Title: PCLO, Piccolo presynaptic cytomatrix protein, Macaca fascicularis

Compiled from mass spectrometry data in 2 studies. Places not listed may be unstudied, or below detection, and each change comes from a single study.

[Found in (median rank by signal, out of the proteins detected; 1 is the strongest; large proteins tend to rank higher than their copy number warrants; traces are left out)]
- cerebral cortex: no. 360 of 5300 (1 study)
- spinal cord: no. 3000 of 5200 (1 study)

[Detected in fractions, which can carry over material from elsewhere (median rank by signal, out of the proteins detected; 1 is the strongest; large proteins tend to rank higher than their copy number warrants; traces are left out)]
- cerebral cortex, synaptosomes: no. 480 of 7900 (1 study)